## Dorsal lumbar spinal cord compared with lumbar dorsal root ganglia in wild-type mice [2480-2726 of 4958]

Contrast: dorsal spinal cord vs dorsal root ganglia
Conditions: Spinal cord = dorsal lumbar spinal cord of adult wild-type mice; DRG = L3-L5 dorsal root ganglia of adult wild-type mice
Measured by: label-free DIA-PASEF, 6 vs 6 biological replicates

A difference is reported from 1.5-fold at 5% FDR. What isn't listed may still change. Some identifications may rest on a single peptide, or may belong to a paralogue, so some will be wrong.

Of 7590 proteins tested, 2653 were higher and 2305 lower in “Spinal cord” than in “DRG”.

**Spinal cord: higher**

| gene | description | factor | same direction in | q |
| --- | --- | --- | --- | --- |
| Coro6 | Coronin-6 | 2.8x | 6/6 | 8e-09 |
| Gnb4 | Guanine nucleotide-binding protein subunit beta-4 | 2.8x | 6/6 | 6e-09 |
| Ap2a1/Ap2a2 | AP-2 complex subunit alpha-1 | 2.8x | 6/6 | 4e-12 |
| Fscn1 | Fascin | 2.8x | 6/6 | 6e-09 |
| Dgka | Diacylglycerol kinase alpha | 2.8x | 6/6 | 3e-10 |
| Pbxip1 | Pre-B-cell leukemia transcription factor-interacting protein 1 | 2.8x | 6/6 | 2e-07 |
| Mboat7 | Membrane-bound acylglycerophosphatidylinositol O-acyltransferase MBOAT7 | 2.8x | 6/6 | 5e-10 |
| Fnbp1l | Formin-binding protein 1-like | 2.8x | 6/6 | 5e-10 |
| Inpp5e | Phosphatidylinositol polyphosphate 5-phosphatase type IV | 2.8x | 6/6 | 1e-07 |
| Tuba4a | Tubulin alpha-4A chain | 2.8x | 6/6 | 2e-09 |
| Amn1 | Protein AMN1 homolog | 2.8x | 6/6 | 2e-08 |
| Asrgl1 | Isoaspartyl peptidase/L-asparaginase | 2.8x | 6/6 | 2e-12 |
| Naprt | Nicotinate phosphoribosyltransferase | 2.8x | 6/6 | 1e-09 |
| Syt5 | Synaptotagmin-5 | 2.8x | 6/6 | 4e-09 |
| Gcat | 2-amino-3-ketobutyrate coenzyme A ligase, mitochondrial | 2.8x | 6/6 | 2e-12 |
| Aldh1a1/Aldh1a7 | Aldehyde dehydrogenase 1A1 | 2.8x | 6/6 | 2e-10 |
| Vdac2 | Non-selective voltage-gated ion channel VDAC2 | 2.8x | 6/6 | 1e-11 |
| Lactb | Serine beta-lactamase-like protein LACTB, mitochondrial | 2.8x | 6/6 | 1e-09 |
| Rab30 | Ras-related protein Rab-30 | 2.8x | 6/6 | 9e-10 |
| Limch1 | LIM and calponin homology domains-containing protein 1 | 2.8x | 6/6 | 7e-11 |
| Gtf3c5 | General transcription factor 3C polypeptide 5 | 2.8x | 6/6 | 2e-10 |
| Gns | N-acetylglucosamine-6-sulfatase | 2.8x | 6/6 | 1e-08 |
| Palm | Paralemmin-1 | 2.8x | 6/6 | 3e-12 |
| Mgrn1 | E3 ubiquitin-protein ligase MGRN1 | 2.8x | 6/6 | 5e-08 |
| Bcar1 | Breast cancer anti-estrogen resistance protein 1 | 2.8x | 6/6 | 1e-09 |
| Ckmt1 | Creatine kinase U-type, mitochondrial | 2.8x | 6/6 | 3e-09 |
| Uqcr10 | Cytochrome b-c1 complex subunit 9 | 2.8x | 6/6 | 1e-07 |
| Pafah1b2 | Platelet-activating factor acetylhydrolase IB subunit alpha2 | 2.8x | 6/6 | 7e-12 |
| Echdc2 | Enoyl-CoA hydratase domain-containing protein 2, mitochondrial | 2.8x | 6/6 | 8e-10 |
| Hmgcl | Hydroxymethylglutaryl-CoA lyase, mitochondrial | 2.8x | 6/6 | 2e-10 |
| Extl2 | Exostosin-like 2 | 2.8x | 6/6 | 5e-08 |
| Stambpl1 | AMSH-like protease | 2.8x | 6/6 | 1e-08 |
| Ppp2r2c | Serine/threonine-protein phosphatase 2A 55 kDa regulatory subunit B gamma isoform | 2.8x | 6/6 | 5e-07 |
| Ap2s1 | AP-2 complex subunit sigma | 2.8x | 6/6 | 5e-10 |
| Cycs | Cytochrome c, somatic | 2.8x | 6/6 | 2e-08 |
| Dnajb4 | DnaJ homolog subfamily B member 4 | 2.8x | 6/6 | 5e-11 |
| Mcee | Methylmalonyl-CoA epimerase, mitochondrial | 2.8x | 6/6 | 4e-09 |
| Hscb | Iron-sulfur cluster co-chaperone protein HscB | 2.8x | 6/6 | 1e-08 |
| Fbxo10 | F-box only protein 10 | 2.8x | 6/6 | 1e-09 |
| Actl6b | Actin-like protein 6B | 2.7x | 6/6 | 6e-08 |
| Ptprs | Receptor-type tyrosine-protein phosphatase S | 2.7x | 6/6 | 3e-10 |
| Ptpn9 | Tyrosine-protein phosphatase non-receptor type 9 | 2.7x | 6/6 | 6e-11 |
| Sms | Spermine synthase | 2.7x | 6/6 | 3e-10 |
| Myh14 | Myosin-14 | 2.7x | 6/6 | 2e-10 |
| Hspe1 | 10 kDa heat shock protein, mitochondrial | 2.7x | 6/6 | 5e-10 |
| Madd | MAP kinase-activating death domain protein | 2.7x | 6/6 | 1e-13 |
| Chchd6 | MICOS complex subunit Mic25 | 2.7x | 6/6 | 2e-10 |
| Snx29 | Sorting nexin-29 | 2.7x | 6/6 | 4e-08 |
| Pitpnb | Phosphatidylinositol transfer protein beta isoform | 2.7x | 6/6 | 4e-11 |
| Tubal3 | Tubulin alpha chain-like 3 | 2.7x | 6/6 | 2e-05 |
| Ddt | D-dopachrome decarboxylase | 2.7x | 6/6 | 9e-10 |
| Smg1 | Serine/threonine-protein kinase SMG1 | 2.7x | 6/6 | 1e-11 |
| Smchd1 | Structural maintenance of chromosomes flexible hinge domain-containing protein 1 | 2.7x | 6/6 | 5e-12 |
| Golga7 | Golgin subfamily A member 7 | 2.7x | 6/6 | 5e-11 |
| Rab23 | Ras-related protein Rab-23 | 2.7x | 6/6 | 1e-11 |
| Acp6 | Lysophosphatidic acid phosphatase type 6 | 2.7x | 6/6 | 6e-12 |
| Coq7 | NADPH-dependent 3-demethoxyubiquinone 3-hydroxylase, mitochondrial | 2.7x | 6/6 | 1e-08 |
| Plpbp | Pyridoxal phosphate homeostasis protein | 2.7x | 6/6 | 5e-11 |
| Limk1 | LIM domain kinase 1 | 2.7x | 6/6 | 6e-12 |
| Plcb1 | 1-phosphatidylinositol 4,5-bisphosphate phosphodiesterase beta-1 | 2.7x | 6/6 | 4e-12 |
| Wasf1 | Actin-binding protein WASF1 | 2.7x | 6/6 | 9e-11 |
| Hint3 | Adenosine 5'-monophosphoramidase HINT3 | 2.7x | 6/6 | 1e-08 |
| Fah | Fumarylacetoacetase | 2.7x | 6/6 | 2e-12 |
| Tmcc1/Tmcc2 | Transmembrane and coiled-coil domains protein 1 | 2.7x | 6/6 | 2e-07 |
| Ggct | Gamma-glutamylcyclotransferase | 2.7x | 6/6 | 4e-10 |
| Atg2b | Autophagy-related protein 2 homolog B | 2.7x | 6/6 | 5e-11 |
| Camk1d | Calcium/calmodulin-dependent protein kinase type 1D | 2.7x | 6/6 | 2e-08 |
| Phka2 | Phosphorylase b kinase regulatory subunit alpha, liver isoform | 2.7x | 6/6 | 2e-10 |
| Cox7a1 | Cytochrome c oxidase subunit 7A1, mitochondrial | 2.7x | 6/6 | 1e-05 |
| Pfn2 | Profilin-2 | 2.7x | 6/6 | 5e-10 |
| Pgp | Glycerol-3-phosphate phosphatase | 2.7x | 6/6 | 1e-11 |
| Mettl14 | N(6)-adenosine-methyltransferase non-catalytic subunit METTL14 | 2.7x | 6/6 | 2e-09 |
| Gmpr | GMP reductase 1 | 2.7x | 6/6 | 4e-12 |
| Hacd2 | Very-long-chain (3R)-3-hydroxyacyl-CoA dehydratase 2 | 2.7x | 6/6 | 3e-05 |
| Agk | Acylglycerol kinase, mitochondrial | 2.7x | 6/6 | 2e-12 |
| Gk | Glycerol kinase | 2.7x | 6/6 | 3e-11 |
| Sh3glb2 | Endophilin-B2 | 2.7x | 6/6 | 1e-11 |
| Bola2 | BolA-like protein 2 | 2.7x | 6/6 | 2e-06 |
| Hdhd3 | Haloacid dehalogenase-like hydrolase domain-containing protein 3 | 2.7x | 6/6 | 9e-10 |
| Nudt10/Nudt11 | Diphosphoinositol polyphosphate phosphohydrolase 3-alpha | 2.7x | 6/6 | 4e-09 |
| Slc29a2 | Equilibrative nucleoside transporter 2 | 2.7x | 3/3 | 7e-06 |
| Prdx5 | Peroxiredoxin-5, mitochondrial | 2.7x | 6/6 | 4e-10 |
| Ralgapb | Ral GTPase-activating protein subunit beta | 2.7x | 6/6 | 3e-12 |
| Impa1 | Inositol monophosphatase 1 | 2.7x | 6/6 | 4e-12 |
| Fam210b | Protein FAM210B, mitochondrial | 2.6x | 6/6 | 0.0001 |
| Lrrfip2 | Leucine-rich repeat flightless-interacting protein 2 | 2.6x | 6/6 | 4e-10 |
| Cldnd1 | Claudin domain-containing protein 1 | 2.6x | 6/6 | 1e-09 |
| Pef1 | Peflin | 2.6x | 6/6 | 2e-08 |
| Vps52 | Vacuolar protein sorting-associated protein 52 homolog | 2.6x | 6/6 | 5e-12 |
| Ndufa11 | NADH dehydrogenase [ubiquinone] 1 alpha subcomplex subunit 11 | 2.6x | 6/6 | 3e-08 |
| Acyp2 | Acylphosphatase-2 | 2.6x | 6/6 | 4e-11 |
| Ahdc1 | Transcription factor Gibbin | 2.6x | 6/6 | 4e-06 |
| Cmtm4 | CKLF-like MARVEL transmembrane domain-containing protein 4 | 2.6x | 6/6 | 2e-07 |
| Ndufb2 | NADH dehydrogenase [ubiquinone] 1 beta subcomplex subunit 2, mitochondrial | 2.6x | 6/6 | 0.0001 |
| Pnpo | Pyridoxine-5'-phosphate oxidase | 2.6x | 6/6 | 3e-11 |
| Dennd11 | DENN domain-containing protein 11 | 2.6x | 6/6 | 2e-07 |
| Sgsm1 | Small G protein signaling modulator 1 | 2.6x | 6/6 | 5e-11 |
| Gdpgp1 | GDP-D-glucose phosphorylase 1 | 2.6x | 6/6 | 2e-09 |
| Nudt3 | Diphosphoinositol polyphosphate phosphohydrolase 1 | 2.6x | 6/6 | 5e-10 |
| Nop14 | Nucleolar protein 14 | 2.6x | 6/6 | 1e-07 |
| Cnp | 2',3'-cyclic-nucleotide 3'-phosphodiesterase | 2.6x | 6/6 | 7e-09 |
| Fsd1 | Fibronectin type III and SPRY domain-containing protein 1 | 2.6x | 6/6 | 1e-10 |
| Mblac2 | Acyl-coenzyme A thioesterase MBLAC2 | 2.6x | 6/6 | 3e-11 |
| Tmem214 | Transmembrane protein 214 | 2.6x | 6/6 | 4e-11 |
| Kiaa0513 | Uncharacterized protein KIAA0513 | 2.6x | 6/6 | 3e-11 |
| Sccpdh | Saccharopine dehydrogenase-like oxidoreductase | 2.6x | 6/6 | 2e-10 |
| Fahd2 |  | 2.6x | 6/6 | 6e-09 |
| Kyat1 | Kynurenine--oxoglutarate transaminase 1 | 2.6x | 6/6 | 7e-11 |
| Tpi1 | Triosephosphate isomerase | 2.6x | 6/6 | 1e-09 |
| Zer1 | Protein zer-1 homolog | 2.6x | 6/6 | 1e-08 |
| Plpp2 | Phospholipid phosphatase 2 | 2.6x | 6/6 | 3e-05 |
| Abi2 | Abl interactor 2 | 2.6x | 6/6 | 8e-11 |
| Minpp1 | Multiple inositol polyphosphate phosphatase 1 | 2.6x | 6/6 | 3e-08 |
| Clic4 | Chloride intracellular channel protein 4 | 2.6x | 6/6 | 4e-10 |
| Gpx4 | Phospholipid hydroperoxide glutathione peroxidase GPX4 | 2.6x | 6/6 | 3e-10 |
| Ndufc2 | NADH dehydrogenase [ubiquinone] 1 subunit C2 | 2.6x | 6/6 | 7e-08 |
| Rps6ka2 | Ribosomal protein S6 kinase alpha-2 | 2.6x | 6/6 | 2e-10 |
| Pafah1b3 | Platelet-activating factor acetylhydrolase IB subunit alpha1 | 2.6x | 6/6 | 7e-07 |
| Hk1 | Hexokinase-1 | 2.6x | 6/6 | 3e-12 |
| Tpmt | Thiopurine S-methyltransferase | 2.6x | 6/6 | 1e-10 |
| Vcam1 | Vascular cell adhesion protein 1 | 2.6x | 6/6 | 1e-10 |
| Gdi1/Gdi2 | Rab GDP dissociation inhibitor alpha | 2.6x | 6/6 | 1e-11 |
| Lgalsl | Galectin-related protein | 2.6x | 6/6 | 3e-09 |
| Acap2 | Arf-GAP with coiled-coil, ANK repeat and PH domain-containing protein 2 | 2.6x | 6/6 | 1e-10 |

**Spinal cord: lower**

| gene | name | factor | same direction in | q |
| --- | --- | --- | --- | --- |
| Casp1 | Caspase-1 | 2.6x | 6/6 | 2e-06 |
| Icmt | Protein-S-isoprenylcysteine O-methyltransferase | 2.6x | 2/2 | 2e-05 |
| Entpd2 | Ectonucleoside triphosphate diphosphohydrolase 2 | 2.6x | 6/6 | 7e-09 |
| Pzp | Pregnancy zone protein | 2.6x | 6/6 | 1e-07 |
| Mtss1 | Protein MTSS 1 | 2.6x | 6/6 | 9e-10 |
| Tmed10 | Transmembrane emp24 domain-containing protein 10 | 2.6x | 6/6 | 1e-09 |
| Cnot4 | CCR4-NOT transcription complex subunit 4 | 2.6x | 6/6 | 3e-08 |
| Ddx6 | Probable ATP-dependent RNA helicase DDX6 | 2.6x | 6/6 | 4e-12 |
| Ccdc190 | Coiled-coil domain-containing protein 190 | 2.6x | 3/3 | 8e-05 |
| Apoa4 | Apolipoprotein A-IV | 2.6x | 6/6 | 1e-06 |
| Hmga1 | High mobility group protein HMG-I/HMG-Y | 2.6x | 6/6 | 2e-06 |
| Fkbp9 | Peptidyl-prolyl cis-trans isomerase FKBP9 | 2.6x | 6/6 | 1e-08 |
| Rbfox1/Rbfox2/Rbfox3 | RNA binding protein fox-1 homolog 1 | 2.6x | 6/6 | 2e-10 |
| Pten | Phosphatidylinositol 3,4,5-trisphosphate 3-phosphatase and dual-specificity protein phosphatase PTEN | 2.6x | 6/6 | 9e-11 |
| Cbfb | Core-binding factor subunit beta | 2.6x | 6/6 | 4e-08 |
| Tbl2 | Transducin beta-like protein 2 | 2.6x | 6/6 | 7e-12 |
| Elovl1 | Very long chain fatty acid elongase 1 | 2.6x | 6/6 | 7e-07 |
| Ercc2 | General transcription and DNA repair factor IIH helicase subunit XPD | 2.5x | 6/6 | 9e-08 |
| Znf148 | Zinc finger protein 148 | 2.5x | 6/6 | 1e-05 |
| Csf1r | Macrophage colony-stimulating factor 1 receptor | 2.5x | 6/6 | 1e-08 |
| Stmn2 | Stathmin-2 | 2.5x | 6/6 | 4e-08 |
| P2rx4 | P2X purinoceptor 4 | 2.5x | 6/6 | 2e-08 |
| Rft1 | Man(5)GlcNAc(2)-PP-dolichol translocation protein RFT1 | 2.5x | 5/5 | 4e-06 |
| Fads1 | Acyl-CoA (8-3)-desaturase | 2.5x | 6/6 | 1e-11 |
| Eif3i | Eukaryotic translation initiation factor 3 subunit I | 2.5x | 6/6 | 1e-10 |
| Chid1 | Chitinase domain-containing protein 1 | 2.5x | 6/6 | 2e-10 |
| Cobll1 | Cordon-bleu protein-like 1 | 2.5x | 6/6 | 2e-11 |
| Pkd2 | Polycystin-2 | 2.5x | 6/6 | 3e-08 |
| Pllp | Plasmolipin | 2.5x | 6/6 | 4e-09 |
| Vps41 | Vacuolar protein sorting-associated protein 41 homolog | 2.5x | 6/6 | 4e-12 |
| Nhp2 | H/ACA ribonucleoprotein complex subunit 2 | 2.5x | 6/6 | 6e-09 |
| Iws1 | Protein IWS1 homolog | 2.5x | 6/6 | 5e-09 |
| Unc119/Unc119b | Protein unc-119 homolog A | 2.5x | 6/6 | 3e-05 |
| Rpl10 | Large ribosomal subunit protein uL16 | 2.5x | 6/6 | 1e-05 |
| Pdcd4 | Programmed cell death protein 4 | 2.5x | 6/6 | 2e-10 |
| Arid1a | AT-rich interactive domain-containing protein 1A | 2.5x | 6/6 | 4e-08 |
| Usp40 | Ubiquitin carboxyl-terminal hydrolase 40 | 2.5x | 6/6 | 3e-07 |
| Rps19 | Small ribosomal subunit protein eS19 | 2.5x | 6/6 | 5e-10 |
| Rps10 | Small ribosomal subunit protein eS10 | 2.5x | 6/6 | 2e-10 |
| Xrcc5 | X-ray repair cross-complementing protein 5 | 2.5x | 6/6 | 1e-08 |
| Luc7l2 | Putative RNA-binding protein Luc7-like 2 | 2.5x | 6/6 | 6e-09 |
| Hspb1 | Heat shock protein beta-1 | 2.5x | 6/6 | 1e-09 |
| Sorcs1 | VPS10 domain-containing receptor SorCS1 | 2.5x | 6/6 | 7e-08 |
| Abcd4 | Lysosomal cobalamin transporter ABCD4 | 2.5x | 5/5 | 2e-07 |
| Trip10 | Cdc42-interacting protein 4 | 2.5x | 6/6 | 7e-11 |
| Rps2 | Small ribosomal subunit protein uS5 | 2.5x | 6/6 | 1e-09 |
| Syvn1 | E3 ubiquitin-protein ligase synoviolin | 2.5x | 6/6 | 2e-08 |
| Ythdf1/Ythdf2/Ythdf3 | YTH domain-containing family protein 1 | 2.5x | 6/6 | 2e-08 |
| Mtmr6 | Phosphatidylinositol-3,5-bisphosphate 3-phosphatase MTMR6 | 2.5x | 6/6 | 1e-11 |
| Slc4a1 | Band 3 anion transport protein | 2.5x | 6/6 | 2e-07 |
| Mlec | Malectin | 2.5x | 6/6 | 1e-11 |
| Abcd1 | ATP-binding cassette sub-family D member 1 | 2.5x | 6/6 | 2e-09 |
| Srp54 | Signal recognition particle subunit SRP54 | 2.5x | 6/6 | 1e-12 |
| Ptbp1/Ptbp3 | Polypyrimidine tract-binding protein 1 | 2.5x | 6/6 | 9e-10 |
| Gtf2e1 | General transcription factor IIE subunit 1 | 2.5x | 6/6 | 1e-06 |
| Mest | Mesoderm-specific transcript protein | 2.5x | 6/6 | 2e-07 |
| Rpl27a | Large ribosomal subunit protein uL15 | 2.5x | 6/6 | 7e-10 |
| Cpne3 | Copine-3 | 2.5x | 6/6 | 5e-10 |
| Pfdn5 | Prefoldin subunit 5 | 2.5x | 6/6 | 6e-05 |
| Cog3 | Conserved oligomeric Golgi complex subunit 3 | 2.5x | 6/6 | 6e-10 |
| Rps14 | Small ribosomal subunit protein uS11 | 2.5x | 6/6 | 3e-06 |
| Sorbs3 | Vinexin | 2.5x | 6/6 | 3e-10 |
| Vwf | von Willebrand factor | 2.5x | 6/6 | 1e-09 |
| Gabpa | GA-binding protein alpha chain | 2.5x | 6/6 | 6e-08 |
| Rfc3 | Replication factor C subunit 3 | 2.5x | 6/6 | 1e-07 |
| Nradd | Death domain-containing membrane protein NRADD | 2.5x | 3/3 | 2e-05 |
| Tgoln1 | Trans-Golgi network integral membrane protein 1 | 2.5x | 6/6 | 3e-09 |
| Prpf39 | Pre-mRNA-processing factor 39 | 2.5x | 5/5 | 1e-08 |
| Sorbs1 | Sorbin and SH3 domain-containing protein 1 | 2.5x | 6/6 | 1e-10 |
| Cyp20a1 | Cytochrome P450 20A1 | 2.5x | 6/6 | 4e-10 |
| Ascc1 | Activating signal cointegrator 1 complex subunit 1 | 2.5x | 6/6 | 1e-08 |
| Scn9a | Sodium channel protein type 9 subunit alpha | 2.5x | 6/6 | 2e-10 |
| H2az1/H2az2 | Histone H2A.Z | 2.5x | 6/6 | 3e-06 |
| Cog8 | Conserved oligomeric Golgi complex subunit 8 | 2.5x | 6/6 | 6e-10 |
| Arhgap17 | Rho GTPase-activating protein 17 | 2.5x | 6/6 | 3e-12 |
| Mug2 | Murinoglobulin-2 | 2.5x | 6/6 | 6e-06 |
| Shc1 | SHC-transforming protein 1 | 2.5x | 3/3 | 7e-06 |
| Kif5b | Kinesin-1 heavy chain | 2.5x | 6/6 | 7e-11 |
| Jakmip1 | Janus kinase and microtubule-interacting protein 1 | 2.5x | 6/6 | 5e-11 |
| Irf2bp1 | Interferon regulatory factor 2-binding protein 1 | 2.5x | 6/6 | 1e-07 |
| Limd1 | LIM domain-containing protein 1 | 2.5x | 6/6 | 4e-07 |
| Rps20 | Small ribosomal subunit protein uS10 | 2.5x | 6/6 | 1e-11 |
| B2m | Beta-2-microglobulin | 2.5x | 6/6 | 7e-09 |
| Vkorc1 | Vitamin K epoxide reductase complex subunit 1 | 2.5x | 6/6 | 0.0006 |
| Pip4p2 | Type 2 phosphatidylinositol 4,5-bisphosphate 4-phosphatase | 2.4x | 6/6 | 9e-09 |
| Nucb1 | Nucleobindin-1 | 2.4x | 6/6 | 1e-09 |
| Las1l | Ribosomal biogenesis protein LAS1L | 2.4x | 6/6 | 2e-08 |
| Raver1 | Ribonucleoprotein PTB-binding 1 | 2.4x | 6/6 | 8e-08 |
| Icam2 | Intercellular adhesion molecule 2 | 2.4x | 6/6 | 3e-08 |
| Ssr2 | Translocon-associated protein subunit beta | 2.4x | 6/6 | 4e-09 |
| Rps7 | Small ribosomal subunit protein eS7 | 2.4x | 6/6 | 4e-08 |
| Mfsd2a | Sodium-dependent lysophosphatidylcholine symporter 1 | 2.4x | 6/6 | 3e-08 |
| Smarca4 | SWI/SNF-related matrix-associated actin-dependent regulator of chromatin subfamily A member 4 | 2.4x | 6/6 | 5e-11 |
| Ddx3x/Ddx3y | ATP-dependent RNA helicase DDX3X | 2.4x | 6/6 | 3e-11 |
| Epn3 | Epsin-3 | 2.4x | 6/6 | 7e-09 |
| Smap | Small acidic protein | 2.4x | 4/4 | 3e-05 |
| Fgf13 | Fibroblast growth factor 13 | 2.4x | 6/6 | 1e-07 |
| Derl1 | Derlin-1 | 2.4x | 5/5 | 2e-06 |
| Nub1 | NEDD8 ultimate buster 1 | 2.4x | 6/6 | 1e-08 |
| Atrx | Transcriptional regulator ATRX | 2.4x | 6/6 | 2e-11 |
| Tnrc6b | Trinucleotide repeat-containing gene 6B protein | 2.4x | 6/6 | 2e-07 |
| Rps21 | Small ribosomal subunit protein eS21 | 2.4x | 6/6 | 1e-05 |
| Ifit3 | Interferon-induced protein with tetratricopeptide repeats 3 | 2.4x | 6/6 | 2e-08 |
| Cnpy4 | Protein canopy homolog 4 | 2.4x | 6/6 | 5e-10 |
| Surf4 | Surfeit locus protein 4 | 2.4x | 6/6 | 1e-10 |
| Srsf6 | Serine/arginine-rich splicing factor 6 | 2.4x | 6/6 | 2e-09 |
| Copg2 | Coatomer subunit gamma-2 | 2.4x | 6/6 | 2e-11 |
| Flna | Filamin-A | 2.4x | 6/6 | 1e-10 |
| Tns2/Tns3 | Tensin-2 | 2.4x | 6/6 | 0.007 |
| Cdk11b | Cyclin-dependent kinase 11B | 2.4x | 6/6 | 4e-09 |
| Nemf | Ribosome quality control complex subunit NEMF | 2.4x | 6/6 | 2e-12 |
| Psap | Prosaposin | 2.4x | 6/6 | 4e-07 |
| Prpf19 | Pre-mRNA-processing factor 19 | 2.4x | 6/6 | 3e-11 |
| Hspa14 | Heat shock 70 kDa protein 14 | 2.4x | 6/6 | 4e-10 |
| Rasip1 | Ras-interacting protein 1 | 2.4x | 6/6 | 3e-08 |
| Spin1 | Spindlin-1 | 2.4x | 6/6 | 2e-10 |
| Rrs1 | Ribosome biogenesis regulatory protein homolog | 2.4x | 6/6 | 7e-10 |
| Leo1 | RNA polymerase-associated protein LEO1 | 2.4x | 5/5 | 2e-09 |
| Numa1 | Nuclear mitotic apparatus protein 1 | 2.4x | 6/6 | 8e-12 |
| Lclat1 | Lysocardiolipin acyltransferase 1 | 2.4x | 6/6 | 3e-12 |
| Grid1 | Glutamate receptor ionotropic, delta-1 | 2.4x | 6/6 | 7e-09 |
| Gopc | Golgi-associated PDZ and coiled-coil motif-containing protein | 2.4x | 6/6 | 2e-09 |
| Zhx2 | Zinc fingers and homeoboxes protein 2 | 2.4x | 5/5 | 6e-08 |